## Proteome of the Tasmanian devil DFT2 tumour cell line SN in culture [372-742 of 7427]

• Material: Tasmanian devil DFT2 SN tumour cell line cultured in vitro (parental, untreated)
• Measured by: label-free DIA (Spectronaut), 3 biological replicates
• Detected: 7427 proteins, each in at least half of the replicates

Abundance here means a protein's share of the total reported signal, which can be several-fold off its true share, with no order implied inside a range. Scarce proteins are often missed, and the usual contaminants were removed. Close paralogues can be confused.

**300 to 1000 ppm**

| gene | accession | protein |
| --- | --- | --- |
| A0A7N4PF86 | A0A7N4PF86 | 14-3-3 domain-containing protein |
| A0A7N4PT94 | A0A7N4PT94 | Ribosomal protein L36a |
| ACAT2 | A0A7N4PRU0 | Acetyl-CoA acetyltransferase 2 |
| ACTR3 | G3WIY5 | Uncharacterized protein |
| ALDH18A1 | G3WCX8 | Delta-1-pyrroline-5-carboxylate synthase |
| ALDH1A3 | G3W6D5 | Aldehyde dehydrogenase |
| ALDOC | G3WLW0 | Fructose-bisphosphate aldolase |
| ALYREF | A0A7N4NYY8 | Aly/REF export factor |
| APC | A0A7N4NMZ4 | APC regulator of WNT signaling pathway |
| ARF1 | A0A7N4P1U4 | ADP-ribosylation factor |
| ARPC3 | G3WPR7 | Actin-related protein 2/3 complex subunit 3 |
| ATP1B3 | A0A7N4NWI1 | Sodium/potassium-transporting ATPase subunit beta |
| ATP2A2 | G3WQJ8 | Calcium-transporting ATPase |
| ATP5IF1 | A0A7N4NHP1 | ATPase inhibitor, mitochondrial |
| BUB3 | G3W9J7 | BUB3 mitotic checkpoint protein |
| C1QBP | G3VHV5 | Complement component 1 Q subcomponent-binding protein, mitochondrial |
| CALM3 | A0A7N4PHK6 | EF-hand domain-containing protein |
| CALU | A0A7N4NLL9 | Calumenin |
| CCT5 | G3VEA9 | T-complex protein 1 subunit epsilon |
| CDC42 | G3WV70 | Cell division control protein 42 homolog |
| CLTA | A0A7N4NTL4 | Clathrin light chain |
| CLTCL1 | A0A7N4NL68 | Clathrin heavy chain |
| CMPK1 | G3W7E8 | UMP-CMP kinase |
| CNBP | A0A7N4NI60 | CCHC-type zinc finger nucleic acid binding protein |
| COPB2 | A0A7N4NVA7 | Coatomer subunit beta' |
| COPZ1 | A0A7N4PS16 | Coatomer subunit zeta |
| COX4I1 | A0A7N4PWZ5 | Cytochrome c oxidase subunit 4 |
| CS | G3VC49 | Citrate synthase |
| CSE1L | G3W7P7 | Exportin-2 |
| CTSB | G3W5Z0 | Cathepsin B |
| DBI | A0A7N4PUF1 | ACB domain-containing protein |
| DDX39A | G3VKE6 | RNA helicase |
| DLST | A0A7N4V472 | Dihydrolipoyllysine-residue succinyltransferase component of 2-oxoglutarate dehydrogenase complex, mitochondrial |
| DUSP15 | G3WHM6 | Dual specificity phosphatase 15 |
| DYNC1H1 | A0A7N4P753 | Dynein cytoplasmic 1 heavy chain 1 |
| EFHD2 | A0A7N4V3P8 | EF-hand domain family member D2 |
| EIF2S2 | A0A7N4NHI8 | Eukaryotic translation initiation factor 2 subunit beta |
| EIF3B | G3VDD6 | Eukaryotic translation initiation factor 3 subunit B |
| EIF3D | G3WCF7 | Eukaryotic translation initiation factor 3 subunit D |
| EIF3G | G3W5J7 | Eukaryotic translation initiation factor 3 subunit G |
| EIF4G1 | A0A7N4P5L5 | Eukaryotic translation initiation factor 4 gamma 1 |
| ELOB | A0A7N4PXD3 | Ubiquitin-like domain-containing protein |
| EWSR1 | A0A7N4PP94 | EWS RNA binding protein 1 |
| FKBP4 | G3WLX5 | peptidylprolyl isomerase |
| G3VRA8 | G3VRA8 | Small ribosomal subunit protein uS17 N-terminal domain-containing protein |
| GLUD1 | G3W680 | glutamate dehydrogenase |
| GNAI2 | G3X2V2 | G protein subunit alpha i2 |
| GOT1 | G3WLZ6 | Aspartate aminotransferase |
| HADHA | G3WMD5 | enoyl-CoA hydratase |
| HDGF | G3WTY7 | Heparin binding growth factor |
| HMGB3 | A0A7N4PCH4 | High mobility group box 3 |
| HNRNPL | A0A7N4NIY0 | Heterogeneous nuclear ribonucleoprotein L |
| ILVBL | A0A7N4V3C5 | 2-hydroxyacyl-CoA lyase 2 |
| IMPDH2 | A0A7N4NVP0 | Inosine-5'-monophosphate dehydrogenase |
| IPO5 | A0A7N4V027 | Importin 5 |
| KHDRBS1 | G3VYE4 | KH RNA binding domain containing, signal transduction associated 1 |
| LASP1 | G3WXG5 | LIM and SH3 domain protein 1 |
| LOC100920101 | G3VT46 | Acidic leucine-rich nuclear phosphoprotein 32 family member |
| LOC100924919 | G3W1M2 | 40S ribosomal protein S4 |
| LOC100925390 | G3W948 | Small nuclear ribonucleoprotein-associated protein |
| LOC100930002 | A0A7N4NT55 | Small nuclear ribonucleoprotein Sm D2 |
| LOC105751046 | A0A7N4NPA1 | 40S ribosomal protein S27 |
| LOC116419324 | A0A7N4PCG5 | T-complex protein 1 subunit epsilon |
| LPCAT1 | G3WVS0 | Lysophosphatidylcholine acyltransferase 1 |
| LRPPRC | A0A7N4V6V1 | Leucine rich pentatricopeptide repeat containing |
| MAPRE1 | G3VPT4 | Microtubule associated protein RP/EB family member 1 |
| MAT2A | A0A7N4PEK5 | S-adenosylmethionine synthase |
| MESD | A0A7N4UYS0 | LRP chaperone MESD |
| MYBBP1A | G3VFR6 | MYB binding protein 1a |
| NNT | G3W0Q2 | proton-translocating NAD(P)(+) transhydrogenase |
| NSF | G3WQJ2 | Vesicle-fusing ATPase |
| OGT | G3W6A2 | UDP-N-acetylglucosamine--peptide N-acetylglucosaminyltransferase 110 kDa subunit |
| PAFAH1B2 | A0A7N4PKM5 | SGNH hydrolase-type esterase domain-containing protein |
| PDCD6 | A0A7N4PII5 | Programmed cell death 6 |
| PDHB | A0A7N4V083 | Pyruvate dehydrogenase E1 component subunit beta |
| PEA15 | A0A7N4V124 | Astrocytic phosphoprotein PEA-15 |
| PHAF1 | A0A7N4PLB3 | Phagosome assembly factor 1 |
| PLEC | A0A7N4P9B3 | Plectin |
| PRDX5 | G3VCM9 | Peroxiredoxin-5 |
| PSMA3 | G3X0H5 | Proteasome subunit alpha type |
| PSMA7 | A0A7N4P7S8 | Proteasome subunit alpha type |
| PSMA8 | G3WX18 | Proteasome subunit alpha type |
| PSMC1 | A0A7N4PCM2 | Proteasome 26S subunit, ATPase 1 |
| PSMC5 | G3WIV6 | Proteasome 26S subunit, ATPase 5 |
| PSPC1 | G3VQC0 | Paraspeckle component 1 |
| RAB11A | G3VWR2 | RAB11A, member RAS oncogene family |
| RAB1A | G3VLM4 | RAB1A, member RAS oncogene family |
| RAD23B | A0A7N4P899 | UV excision repair protein RAD23 |
| RANBP1 | A0A7N4NTF9 | RAN binding protein 1 |
| RCC2 | A0A7N4PKI0 | Regulator of chromosome condensation 2 |
| RPL21 | A0A7N4Q0P3 | 60S ribosomal protein L21 |
| RPS21 | A0A7N4P857 | 40S ribosomal protein S21 |
| RPS23 | A0A7N4Q1C7 | Small ribosomal subunit protein uS12 |
| RRBP1 | A0A7N4PVW6 | Ribosome receptor lysine/proline rich domain-containing protein |
| RTCB | A0A7N4NUP0 | RNA-splicing ligase RtcB homolog |
| RTN4 | A0A7N4PGL6 | Reticulon |
| SEPTIN11 | G3VV43 | Septin |
| SERBP1 | A0A7N4NLX2 | SERPINE1 mRNA binding protein 1 |
| SLC25A1 | A0A7N4Q1M1 | Solute carrier family 25 member 1 |
| SND1 | G3WRN6 | Staphylococcal nuclease domain-containing protein |
| SNRNP70 | A0A7N4PL92 | U1 small nuclear ribonucleoprotein 70 kDa |
| TALDO1 | G3VJ54 | Transaldolase |
| TARS1 | G3WC01 | threonine--tRNA ligase |
| THOP1 | G3WFT1 | Peptidase M3A/M3B catalytic domain-containing protein |
| TKT | A0A7N4Q2A6 | Transketolase signature 1 domain-containing protein |
| TOP1 | A0A7N4Q1W0 | DNA topoisomerase I |
| TXNDC5 | G3WIJ6 | protein disulfide-isomerase |
| UBE2I | G3VY55 | UBC core domain-containing protein |
| UCKL1 | G3WXS6 | Uridine-cytidine kinase |
| USP5 | G3WTY6 | Ubiquitin carboxyl-terminal hydrolase |
| YARS1 | A0A7N4V156 | Tyrosine--tRNA ligase |
| YBX1 | G3WNJ5 | Y-box binding protein 1 |
| YWHAB | A0A7N4PUT4 | Tyrosine 3-monooxygenase/tryptophan 5-monooxygenase activation protein beta |

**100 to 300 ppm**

| gene | protein id | description |
| --- | --- | --- |
| A0A7N4NRU5 | A0A7N4NRU5 | Ras homolog family member C |
| A0A7N4P3N0 | A0A7N4P3N0 | Ubiquitin-like protein NEDD8 |
| A0A7N4PI92 | A0A7N4PI92 | L1 transposable element RRM domain-containing protein |
| A0A7N4V1U1 | A0A7N4V1U1 | Apolipoprotein D |
| ABCE1 | G3W798 | ATP binding cassette subfamily E member 1 |
| ABCF1 | G3VVT0 | ATP binding cassette subfamily F member 1 |
| ACAA1 | G3VX30 | Ubiquitin-like domain-containing protein |
| ACAA2 | G3VDY7 | Acetyl-CoA acyltransferase 2 |
| ACAT1 | G3WEN4 | Acetyl-CoA acetyltransferase 1 |
| ACLY | A0A7N4PBV0 | ATP-citrate synthase |
| ACP1 | A0A7N4NUJ1 | Low molecular weight phosphotyrosine protein phosphatase |
| ACTL6A | G3WY20 | Actin like 6A |
| ACTR1B | G3WYE6 | Actin related protein 1B |
| ACTR2 | G3VAQ1 | Actin related protein 2 |
| ADD1 | G3WDV8 | Adducin 1 |
| AHNAK2 | A0A7N4PY43 | PDZ domain-containing protein |
| AIMP1 | G3VCI7 | Aminoacyl tRNA synthetase complex interacting multifunctional protein 1 |
| AK2 | A0A7N4PGJ7 | Adenylate kinase 2 |
| ALDH9A1 | A0A7N4PVU4 | Aldehyde dehydrogenase domain-containing protein |
| ANXA11 | A0A7N4PRQ6 | Annexin |
| AP1B1 | A0A7N4PQ96 | Adaptor related protein complex 1 subunit beta 1 |
| AP2M1 | G3VIT9 | AP-2 complex subunit mu |
| ARCN1 | G3WFM6 | Coatomer subunit delta |
| ARL3 | A0A7N4Q0P1 | ADP ribosylation factor like GTPase 3 |
| ARL6IP5 | A0A7N4V4C4 | PRA1 family protein |
| ARL8A | A0A7N4PV39 | ADP ribosylation factor like GTPase 8A |
| ARPC1B | A0A7N4PBT5 | Actin-related protein 2/3 complex subunit |
| ARPC2 | A0A7N4PGB6 | Arp2/3 complex 34 kDa subunit |
| ATIC | G3W8L8 | Bifunctional purine biosynthesis protein ATIC |
| ATP2A1 | A0A7N4PKP4 | Calcium-transporting ATPase |
| ATP2B1 | A0A7N4NI87 | Calcium-transporting ATPase |
| ATP5PD | G3X351 | ATP synthase subunit d, mitochondrial |
| ATP5PO | G3VBA6 | ATP synthase subunit O, mitochondrial |
| ATP6V1A | G3VZS0 | H(+)-transporting two-sector ATPase |
| BCAP31 | G3W549 | B-cell receptor-associated protein |
| BLMH | A0A7N4P2K7 | Bleomycin hydrolase |
| BTF3L4 | A0A7N4P307 | Transcription factor BTF3 |
| CACYBP | A0A7N4NU10 | Calcyclin-binding protein |
| CAND1 | G3VFT3 | Cullin associated and neddylation dissociated 1 |
| CAPNS1 | A0A7N4NT11 | Calpain small subunit 1 |
| CAPRIN1 | A0A7N4NJX6 | Cell cycle associated protein 1 |
| CAT | G3W0A6 | Catalase |
| CBFB | A0A7N4V201 | Core-binding factor subunit beta |
| CCDC90B | A0A7N4PQ10 | Coiled-coil domain containing 90B |
| CD63 | G3W662 | Tetraspanin |
| CLIC4 | A0A7N4PV14 | Chloride intracellular channel protein |
| CNDP2 | G3W6F7 | Carnosine dipeptidase 2 |
| CNP | A0A7N4NX73 | 2',3'-cyclic-nucleotide 3'-phosphodiesterase |
| COPB1 | G3WSR6 | Coatomer subunit beta |
| CSTB | A0A7N4V3D9 | Cystatin B |
| CTBP1 | G3WAR3 | C-terminal binding protein 1 |
| CTNNA1 | G3VP82 | Catenin alpha 1 |
| CTPS1 | G3VX48 | CTP synthase |
| CYB5A | G3VX68 | Cytochrome b5 type A |
| CYC1 | G3VUL3 | Cytochrome c1 |
| CYRIB | A0A7N4P3V5 | CYFIP related Rac1 interactor B |
| DAD1 | G3W9H5 | Dolichyl-diphosphooligosaccharide--protein glycosyltransferase subunit DAD1 |
| DAZAP1 | G3WKA4 | DAZ associated protein 1 |
| DBN1 | A0A7N4NT24 | Drebrin 1 |
| DCPS | G3VH86 | m7GpppX diphosphatase |
| DCTN2 | G3VZL1 | Dynactin subunit 2 |
| DDB1 | G3WDR5 | DNA damage-binding protein 1 |
| DHX15 | G3WDM9 | RNA helicase |
| DHX9 | G3W358 | RNA helicase |
| DTYMK | A0A7N4P8C4 | dTMP kinase |
| DYNC1LI2 | G3VN53 | Dynein light intermediate chain |
| ECI1 | G3VIT1 | Enoyl-CoA delta isomerase 1 |
| EIF1AX | A0A7N4PVR3 | Eukaryotic translation initiation factor 4C |
| EIF2A | A0A7N4PKF5 | Eukaryotic translation initiation factor 2A |
| EIF2S3 | G3VYK9 | protein-synthesizing GTPase |
| EIF3E | G3WJ02 | Eukaryotic translation initiation factor 3 subunit E |
| EIF3F | A0A7N4V6X1 | Eukaryotic translation initiation factor 3 subunit F |
| EIF3K | G3VSF1 | Eukaryotic translation initiation factor 3 subunit K |
| EIF3L | G3W4E1 | Eukaryotic translation initiation factor 3 subunit L |
| EIF4B | G3VLX5 | Eukaryotic translation initiation factor 4B |
| EIF4E | A0A7N4PUB3 | Eukaryotic translation initiation factor 4E |
| EIF4H | A0A7N4PW09 | Eukaryotic translation initiation factor 4H |
| EIF6 | G3X1W9 | Eukaryotic translation initiation factor 6 |
| EP400 | A0A7N4UX77 | E1A binding protein p400 |
| EPRS1 | A0A7N4P2J6 | Glutamyl-tRNA synthetase |
| ERP44 | A0A7N4P1Z6 | Endoplasmic reticulum protein 44 |
| FAM120A | A0A7N4NI25 | Family with sequence similarity 120A |
| FARSA | G3WQG8 | phenylalanine--tRNA ligase |
| FARSB | G3WT02 | Phenylalanine--tRNA ligase beta subunit |
| FBL | A0A7N4NLE2 | Fibrillarin |
| FEN1 | G3VM08 | Flap endonuclease 1 |
| FGGY | G3VRY7 | FGGY carbohydrate kinase domain containing |
| FKBP3 | G3VNG2 | peptidylprolyl isomerase |
| FLNB | A0A7N4V742 | Filamin B |
| FUBP3 | G3WSS3 | Far upstream element binding protein 3 |
| G3BP1 | G3W2K2 | G3BP stress granule assembly factor 1 |
| G3BP2 | A0A7N4NUA7 | G3BP stress granule assembly factor 2 |
| G6PD | G3VHF4 | Glucose-6-phosphate 1-dehydrogenase |
| GALK1 | G3WZY5 | Galactokinase 1 |
| GCLM | G3VR55 | GCS light chain |
| GMPR | A0A7N4UXS4 | GMP reductase |
| GMPS | G3W9G2 | GMP synthase (glutamine-hydrolyzing) |
| GNB1 | G3WGB1 | G protein subunit beta 1 |
| GPX4 | G3WAH0 | Glutathione peroxidase |
| GSTO1 | G3WUY4 | Glutathione S-transferase omega |
| HADH | A0A7N4NWL5 | Hydroxyacyl-CoA dehydrogenase |
| HARS1 | A0A7N4Q0E6 | Histidine--tRNA ligase, cytoplasmic |
| HDAC1 | A0A7N4V3R1 | Histone deacetylase 1 |
| HDLBP | G3WGJ6 | High density lipoprotein binding protein |
| HM13 | A0A7N4PFK3 | Histocompatibility minor 13 |
| HNRNPA0 | A0A7N4NZZ4 | RRM domain-containing protein |
| HPRT1 | A0A7N4UXA1 | Hypoxanthine phosphoribosyltransferase |
| HSD17B10 | G3VUF1 | Hydroxysteroid 17-beta dehydrogenase 10 |
| HSPA4L | G3WKI0 | Heat shock protein family A (Hsp70) member 4 like |
| HSPH1 | G3WW63 | Heat shock protein family H (Hsp110) member 1 |
| HYOU1 | A0A7N4P853 | Hypoxia up-regulated 1 |
| IARS1 | A0A7N4PV11 | isoleucine--tRNA ligase |
| IDH1 | G3W9L8 | Isocitrate dehydrogenase |
| IDH3A | A0A7N4PLY4 | Isocitrate dehydrogenase |
| ILF2 | G3W8Q3 | Interleukin enhancer binding factor 2 |
| IMMT | G3WNS3 | MICOS complex subunit MIC60 |
| IPO7 | A0A7N4P2M0 | Importin 7 |
| KARS1 | G3VEC0 | Lysine--tRNA ligase |
| KIF5B | G3VVI3 | Kinesin-like protein |
| L1CAM | A0A7N4PHL5 | L1 cell adhesion molecule |
| LAMC1 | G3W8T2 | Laminin subunit gamma 1 |
| LARS1 | A0A7N4PVK2 | leucine--tRNA ligase |
| LGALS3 | G3VNU5 | Galectin |
| LIMCH1 | A0A7N4NHA8 | LIM zinc-binding domain-containing protein |
| LMAN2 | G3WQN9 | L-type lectin-like domain-containing protein |
| LOC100916712 | G3VA05 | Actin gamma 1 |
| LOC100920165 | G3WZZ3 | Cytochrome b-c1 complex subunit Rieske, mitochondrial |
| LOC100923174 | A0A7N4V5H2 | Heat shock protein family A (Hsp70) member 1 like |
| LOC100924697 | A0A7N4NNP7 | RAB2A, member RAS oncogene family |
| LOC100925005 | A0A7N4V423 | WD repeat domain 87 |
| LOC100925494 | A0A7N4P600 | Scaffold attachment factor B |
| LOC100925942 | G3VJL7 | Serpin domain-containing protein |
| LOC100929216 | A0A7N4V1R0 | Serpin domain-containing protein |
| LOC100935369 | G3VDR7 | Ubiquinol-cytochrome c reductase core protein 2 |
| LOC111719515 | A0A7N4P906 | Serpin domain-containing protein |
| LOC111721251 | A0A7N4NPP0 | Cytochrome c domain-containing protein |
| LRP1 | G3VZB4 | LDL receptor related protein 1 |
| LTA4H | A0A7N4P1Q4 | Leukotriene A(4) hydrolase |
| MAGOHB | A0A7N4UYA1 | Mago homolog B, exon junction complex subunit |
| MAPK3 | A0A7N4PK59 | Mitogen-activated protein kinase |
| MCM3 | G3WGL3 | DNA replication licensing factor MCM3 |
| MCM7 | A0A7N4NGC3 | DNA replication licensing factor MCM7 |
| MECP2 | G3W0W0 | Methyl-CpG-binding protein 2 |
| MMP14 | G3WH26 | Matrix metalloproteinase-14 |
| MTHFD1L | G3W9I4 | formate--tetrahydrofolate ligase |
| MYDGF | A0A7N4PA95 | Myeloid derived growth factor |
| MYOF | A0A7N4P9G3 | Myoferlin |
| NDRG1 | A0A7N4PMM3 | N-myc downstream regulated 1 |
| NGFR | G3VV93 | Nerve growth factor receptor |
| NOLC1 | A0A7N4NW33 | Nucleolar and coiled-body phosphoprotein 1 |
| NPC2 | G3X357 | NPC intracellular cholesterol transporter 2 |
| NPEPPS | A0A7N4PCA8 | Aminopeptidase |
| NPTN | A0A7N4NZM7 | Neuroplastin |
| NQO1 | G3WR78 | NAD(P)H quinone dehydrogenase 1 |
| NUDC | A0A7N4PTS4 | Nuclear migration protein nudC |
| OLA1 | A0A7N4P3P7 | Obg-like ATPase 1 |
| OSTC | G3W2G0 | Oligosaccharyltransferase complex subunit |
| P4HA2 | A0A7N4V5V1 | procollagen-proline 4-dioxygenase |
| PAFAH1B1 | G3WJX8 | Platelet-activating factor acetylhydrolase IB subunit alpha |
| PAICS | A0A7N4NYB4 | Phosphoribosylaminoimidazole carboxylase |
| PARP1 | G3VGD6 | Poly [ADP-ribose] polymerase |
| PC | A0A7N4PNN7 | pyruvate carboxylase |
| PDLIM7 | G3WMJ8 | PDZ and LIM domain 7 |
| PEPD | A0A7N4UZC1 | Peptidase D |
| PFKL | G3VRD2 | ATP-dependent 6-phosphofructokinase |
| PIN1 | G3WB63 | Peptidyl-prolyl cis-trans isomerase |
| PLS3 | G3W4P2 | Plastin 3 |
| PPM1F | G3W3N1 | Protein phosphatase, Mg2+/Mn2+ dependent 1F |
| PPP1CB | G3W4V3 | Serine/threonine-protein phosphatase |
| PPP2R5C | A0A7N4P244 | Serine/threonine-protein phosphatase 2A 56 kDa regulatory subunit |
| PRDX4 | A0A7N4P009 | Peroxiredoxin 4 |
| PREP | G3WMJ2 | Prolyl endopeptidase |
| PRKACA | A0A7N4PJH8 | cAMP-dependent protein kinase |
| PSMA2 | G3VT88 | Proteasome subunit alpha type |
| PSMA5 | G3X0Z9 | Proteasome subunit alpha type |
| PSMB2 | A0A7N4PDY5 | Proteasome subunit beta |
| PSMB5 | G3WKE4 | Proteasome subunit beta |
| PSMB6 | G3VIS0 | Proteasome subunit beta |
| PSMC2 | G3VN17 | Proteasome 26S subunit, ATPase 2 |
| PSMC4 | G3VHX3 | AAA+ ATPase domain-containing protein |
| PSMC6 | A0A7N4NJW5 | Proteasome 26S subunit, ATPase 6 |
| PSMD11 | G3X287 | Proteasome 26S subunit, non-ATPase 11 |
| PSMD13 | A0A7N4V4H7 | Proteasome 26S subunit, non-ATPase 13 |
| PSMD3 | A0A7N4NWM2 | Proteasome 26S subunit, non-ATPase 3 |
| PSMD7 | G3VCB1 | MPN domain-containing protein |
| PYCR1 | A0A7N4NXQ3 | Pyrroline-5-carboxylate reductase |
| PYGL | G3VDZ9 | Alpha-1,4 glucan phosphorylase |
| RAB14 | G3WZY8 | Ras-related protein Rab-14 |
| RAB18 | A0A7N4PM01 | Ras-related protein Rab-18 |
| RAB2A | A0A7N4PNJ5 | RAB2A, member RAS oncogene family |
| RAB6A | A0A7N4NRZ8 | RAB6A, member RAS oncogene family |
| RALA | A0A7N4P3Q9 | RAS like proto-oncogene A |
| RAN | A0A7N4PCU6 | GTP-binding nuclear protein Ran |
| RARS1 | G3WRU8 | Arginine--tRNA ligase, cytoplasmic |
| RBM14 | A0A7N4PEJ0 | RNA binding motif protein 14 |
| RBMX | A0A7N4NSL7 | RRM domain-containing protein |
| RCN1 | G3WX96 | Reticulocalbin 1 |
| RND1 | A0A7N4P4Q5 | peptidylprolyl isomerase |
| RPS15 | A0A7N4NHQ4 | 40S ribosomal protein S15 |
| RPS17 | G3WM06 | Small ribosomal subunit protein eS17 |
| RPS27L | A0A7N4P3A0 | 40S ribosomal protein S27 |
| RPS29 | A0A7N4Q1I5 | Small ribosomal subunit protein uS14 |
| RSU1 | G3VG99 | Ras suppressor protein 1 |
| RTN3 | A0A7N4V646 | Reticulon |
| RUVBL1 | G3WMG7 | RuvB-like helicase |
| RUVBL2 | A0A7N4NLN2 | RuvB-like helicase |
| SAR1B | G3WQF3 | Secretion associated Ras related GTPase 1B |
| SARNP | G3W4A9 | SAP domain containing ribonucleoprotein |
| SCARB2 | A0A7N4NIW8 | Scavenger receptor class B member 2 |
| SDHA | G3X1W7 | Succinate dehydrogenase [ubiquinone] flavoprotein subunit, mitochondrial |
| SEC61A1 | G3WLP7 | SEC61 translocon subunit alpha 1 |
| SF1 | A0A7N4V150 | Splicing factor 1 |
| SF3B1 | G3WZ55 | Splicing factor 3b subunit 1 |
| SF3B3 | A0A7N4V7V4 | Splicing factor 3b subunit 3 |
| SKP1 | G3WVY6 | S-phase kinase-associated protein 1 |
| SLC25A11 | A0A7N4P9W7 | Solute carrier family 25 member 11 |
| SLC3A2 | G3VYR2 | Solute carrier family 3 member 2 |
| SMARCC1 | G3VCU6 | SWI/SNF related, matrix associated, actin dependent regulator of chromatin subfamily c member 1 |
| SNRPA1 | A0A7N4NPR6 | Small nuclear ribonucleoprotein polypeptide A' |
| SNRPD1 | G3WED5 | Small nuclear ribonucleoprotein Sm D1 |
| SNRPE | A0A7N4NGW7 | Small nuclear ribonucleoprotein E |
| SNRPG | G3WGG4 | Small nuclear ribonucleoprotein G |
| SNTB1 | A0A7N4V6Q8 | Syntrophin beta 1 |
| SNX2 | A0A7N4Q1B4 | Sorting nexin-2 |
| SPCS3 | A0A7N4NP28 | Signal peptidase complex subunit 3 |
| SPTBN2 | A0A7N4NGY9 | Spectrin beta, non-erythrocytic 2 |
| SRI | A0A7N4NHN8 | Sorcin |
| SRM | A0A7N4PWH8 | Spermidine synthase |
| SRSF10 | A0A7N4NNA4 | Serine and arginine rich splicing factor 10 |
| SSB | G3X0V4 | Small RNA binding exonuclease protection factor La |
| SSRP1 | G3WNJ1 | FACT complex subunit SSRP1 |
| STT3A | G3WYH7 | dolichyl-diphosphooligosaccharide--protein glycotransferase |
| STT3B | G3WSH6 | dolichyl-diphosphooligosaccharide--protein glycotransferase |
| SUPT16H | G3W107 | FACT complex subunit |
| SURF4 | A0A7N4PY39 | Surfeit locus protein 4 |
| TBCA | A0A7N4PYD8 | Tubulin-specific chaperone A |
| TFG | G3WK95 | Trafficking from ER to golgi regulator |
| TIMM44 | A0A7N4NGR9 | RRM domain-containing protein |
| TLN2 | G3WT96 | Talin 2 |
| TLR9 | G3VN12 | TIR domain-containing protein |
| TMX1 | A0A7N4NQT9 | Thioredoxin domain-containing protein |
| TNPO1 | A0A7N4V7L7 | Transportin 1 |
| TOP2A | A0A7N4PL77 | DNA topoisomerase 2 |
| TOP2B | A0A7N4V7U3 | DNA topoisomerase 2 |
| TPD52L2 | G3WYD3 | TPD52 like 2 |
| TPT1 | A0A7N4NHE0 | TCTP domain-containing protein |
| UBAP2L | G3WIF5 | Ubiquitin associated protein 2 like |
| UBE2M | A0A7N4P2P8 | Ubiquitin conjugating enzyme E2 M |
| UGDH | G3VJZ7 | UDP-glucose 6-dehydrogenase |
| UPF1 | A0A7N4P5D4 | UPF1 RNA helicase and ATPase |
| USP14 | G3WPF3 | Ubiquitin carboxyl-terminal hydrolase |
| USP42 | A0A7N4PL56 | Ubiquitin specific peptidase 42 |
| VARS1 | A0A7N4P3F9 | Valine--tRNA ligase |
| VDAC3 | G3X0H1 | Voltage dependent anion channel 3 |
| VPS35 | G3VK89 | Vacuolar protein sorting-associated protein 35 |
| VPS4A | A0A7N4NGT8 | vesicle-fusing ATPase |
| WDR1 | A0A7N4V6P5 | WD repeat domain 1 |
| XPNPEP1 | A0A7N4NTX8 | X-prolyl aminopeptidase 1 |